== CPSF6 knockdown versus non-silencing control in human U-2 OS cells grown at 39 °C [1-270 of 540] ==

U-2 OS osteosarcoma cells were transduced with a lentiviral shRNA against CPSF6 or a non-silencing control and then held at a mildly elevated 39 °C for four days before whole-cell proteomics. CPSF6 is a core subunit of cleavage factor Im, which promotes use of distal polyadenylation sites. Its loss therefore shortens many 3′ UTRs.

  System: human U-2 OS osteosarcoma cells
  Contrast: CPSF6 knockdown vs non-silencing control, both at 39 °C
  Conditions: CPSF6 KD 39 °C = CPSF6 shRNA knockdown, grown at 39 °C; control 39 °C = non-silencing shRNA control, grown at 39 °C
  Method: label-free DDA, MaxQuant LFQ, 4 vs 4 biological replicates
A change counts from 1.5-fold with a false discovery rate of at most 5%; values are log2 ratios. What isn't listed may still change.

Of 4189 proteins tested, 246 were higher and 294 lower in “CPSF6 KD 39 °C” than in “control 39 °C”.

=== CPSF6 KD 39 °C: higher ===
  ADAM10 | +2.4
  SERPINE1 | +2.1
  ABCB1 | +2.0
  ARG2 | +2.0
  SOD2 | +1.9
  ZWINT | +1.8
  SUN2 | +1.7
  BST2 | +1.6
  HSPA13 | +1.6
  GOSR2 | +1.6
  GPT2 | +1.6
  USP32 | +1.6
  PURB | +1.5
  KIF21A | +1.5
  LNPEP | +1.5
  BLTP3A | +1.5
  PODXL | +1.4
  PTGFRN | +1.4
  RBBP6 | +1.3
  CA2 | +1.3
  DERL1 | +1.3
  P4HA1 | +1.3
  RRM2B | +1.3
  HADH | +1.3
  MTMR12 | +1.3
  SIL1 | +1.3
  DBT | +1.3
  SORBS1 | +1.3
  EOGT | +1.3
  GOLGA4 | +1.2
  HK2 | +1.2
  LPIN1 | +1.2
  SORT1 | +1.2
  MAN2A1 | +1.2
  SLC38A2 | +1.2
  QSOX2 | +1.2
  ASNS | +1.2
  STXBP1 | +1.2
  SLC1A4 | +1.2
  GALNT16 | +1.1
  SEC11C | +1.1
  GLS | +1.1
  CHMP2B | +1.1
  POLRMT | +1.1
  ALG9 | +1.1
  TCP11L1 | +1.1
  ALDOC | +1.1
  MYEF2 | +1.1
  VKORC1L1 | +1.1
  ALDH5A1 | +1.1
  PDCD4 | +1.1
  STAT5B/STAT5A | +1.1
  SETD7 | +1.0
  GAN | +1.0
  TMED3 | +1.0
  YIPF6 | +1.0
  GOLT1B | +1.0
  GHITM | +1.0
  SEC24A | +1.0
  TRIO | +1.0
  LAMB3 | +1.0
  DCAF8L2 | +1.0
  PPA2 | +1.0
  ERO1A | +1.0
  GRPEL1 | +1.0
  TMBIM6 | +1.0
  DYNC1LI2 | +1.0
  CADM1 | +1.0
  GOLIM4 | +1.0
  DLAT | +1.0
  AASS | +1.0
  SFXN1 | +1.0
  RRAS2 | +1.0
  STOM | +1.0
  FNDC3B | +0.9
  TVP23B/TVP23C | +0.9
  ALDH1L2 | +0.9
  GOLGB1 | +0.9
  LMAN1 | +0.9
  UBR1 | +0.9
  PTPRF | +0.9
  FUT8 | +0.9
  COX15 | +0.9
  CCDC134 | +0.9
  NCEH1 | +0.9
  CTH | +0.9
  CYFIP2 | +0.9
  BCL2L1 | +0.9
  ARFGEF2 | +0.9
  OXCT1 | +0.9
  ACSL1 | +0.9
  TBL2 | +0.9
  ERLEC1 | +0.9
  NT5DC2 | +0.9
  LAMC2 | +0.9
  PLD3 | +0.9
  GBP2 | +0.9
  GARS1 | +0.9
  GPC6 | +0.9
  SEL1L | +0.9
  FAM3C | +0.9
  NT5C2 | +0.9
  ATAD1 | +0.8
  SMCHD1 | +0.8
  SQLE | +0.8
  HLTF | +0.8
  CD46 | +0.8
  BPNT2 | +0.8
  CLU | +0.8
  POMP | +0.8
  YARS1 | +0.8
  LYRM7 | +0.8
  SLC7A1 | +0.8

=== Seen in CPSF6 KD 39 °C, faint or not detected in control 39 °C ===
  INHBA | 4/4 replicates
  VMA21 | 4/4 replicates
  PTPRJ | 4/4 replicates
  GALNT14 | 4/4 replicates
  VMP1 | 4/4 replicates
  AFTPH | 4/4 replicates
  ATP9A | 4/4 replicates
  ECM1 | 4/4 replicates
  BACC1 | 4/4 replicates
  PLD1 | 4/4 replicates
  RAB39B | 4/4 replicates
  FASTKD5 | 4/4 replicates
  C1GALT1 | 4/4 replicates
  COG3 | 4/4 replicates
  FST | 4/4 replicates
  TMUB1 | 4/4 replicates
  ATG16L1 | 4/4 replicates
  AGPAT5 | 4/4 replicates
  FAM234B | 4/4 replicates
  FRA10AC1 | 4/4 replicates
  SEMA7A | 4/4 replicates
  KDM2A | 4/4 replicates

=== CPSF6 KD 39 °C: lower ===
  CPSF6 | -4.9
  ARMT1 | -3.5
  PFN2 | -3.0
  PSPC1 | -2.3
  HAPLN1 | -2.3
  ZNF185 | -2.2
  FN1 | -2.0
  FUCA2 | -2.0
  CNPY4 | -1.9
  DHFR | -1.8
  ATP2B1 | -1.8
  SRP14 | -1.7
  MYL9 | -1.6
  NIPSNAP3A | -1.5
  PALLD | -1.5
  TAX1BP3 | -1.5
  TGM2 | -1.5
  FNBP1L | -1.4
  NT5C | -1.4
  CDK6 | -1.4
  UBE2H | -1.4
  MCAM | -1.4
  PTAR1 | -1.3
  LIPA | -1.3
  HSPG2 | -1.3
  PLA2G15 | -1.3
  EPHX1 | -1.3
  SLC12A7 | -1.3
  NTM | -1.3
  UGP2 | -1.3
  PEBP1 | -1.3
  TYMS | -1.2
  ACAT2 | -1.2
  CGGBP1 | -1.2
  GSTT1 | -1.2
  DDAH2 | -1.2
  UFC1 | -1.2
  BCAM | -1.2
  NUDT21 | -1.2
  STEAP3 | -1.2
  FN3KRP | -1.2
  MYOF | -1.2
  SLC25A13 | -1.2
  HSDL1 | -1.2
  MARCKSL1 | -1.1
  CAT | -1.1
  ISOC1 | -1.1
  FAM114A1 | -1.1
  ITPA | -1.1
  RFK | -1.1
  RBP1 | -1.1
  OTUD6B | -1.1
  LIG1 | -1.1
  SMOC1 | -1.1
  NUCB1 | -1.1
  CTSC | -1.1
  FKBP9 | -1.1
  ECHDC1 | -1.1
  CNN2 | -1.1
  NCK2 | -1.0
  SH3BGRL3 | -1.0
  CREG1 | -1.0
  UBFD1 | -1.0
  CKS1B | -1.0
  EDIL3 | -1.0
  ZC2HC1A | -1.0
  MAN2B1 | -1.0
  PEX11B | -1.0
  S100A6 | -1.0
  PXDN | -1.0
  DERA | -1.0
  CD63 | -1.0
  ENO2 | -1.0
  CTSA | -1.0
  PMM1 | -1.0
  MAGEA10 | -1.0
  CALD1 | -1.0
  FKBP7 | -1.0
  TXNDC9 | -0.9
  RFC3 | -0.9
  TST | -0.9
  CDK1 | -0.9
  MAGT1 | -0.9
  YAP1 | -0.9
  PLBD2 | -0.9
  ELMOD2 | -0.9
  PDCD6 | -0.9
  SRI | -0.9
  IFT25 | -0.9
  LAMTOR5 | -0.9
  TMEM263 | -0.9
  MOXD1 | -0.9
  ASAH1 | -0.9
  LPP | -0.9
  GALNS | -0.9
  TKFC | -0.9
  ZNF512 | -0.9
  PML | -0.9
  GPRC5A | -0.9
  CAVIN1 | -0.9
  ADI1 | -0.9
  GNS | -0.9
  UBLCP1 | -0.9
  HEXA | -0.9
  NAGK | -0.9
  ZWILCH | -0.8
  LARP4 | -0.8
  TCF25 | -0.8
  KNTC1 | -0.8
  NQO1 | -0.8
  GAA | -0.8
  RBM4/RBM4B | -0.8
  HPRT1 | -0.8

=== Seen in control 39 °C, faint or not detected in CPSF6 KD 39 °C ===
  S100A2 | 4/4 replicates
  HNRNPLL | 4/4 replicates
  DYSF | 4/4 replicates
  CAVIN2 | 4/4 replicates
  S100A4 | 4/4 replicates
  AGA | 4/4 replicates
  ARHGAP29 | 4/4 replicates
  ACP2 | 4/4 replicates
  MYLK | 4/4 replicates
  F13A1 | 4/4 replicates
  EHHADH | 4/4 replicates
  RPRD1A | 4/4 replicates
  MTRR | 4/4 replicates
  STX17 | 4/4 replicates
  SIPA1 | 4/4 replicates
  PVALB | 4/4 replicates
  ROR1 | 4/4 replicates
  ID1 | 4/4 replicates
  IQGAP3 | 4/4 replicates
  NCKIPSD | 4/4 replicates
  ENC1 | 4/4 replicates
  SMPD1 | 4/4 replicates

CPSF6 is reduced about thirtyfold. ADAM10, SERPINE1, SOD2, ABCB1 and GOSR2 are higher after knockdown, and profilin-2, PSPC1, fibronectin and HAPLN1 are lower. Only one shRNA was used, so off-target effects cannot be excluded.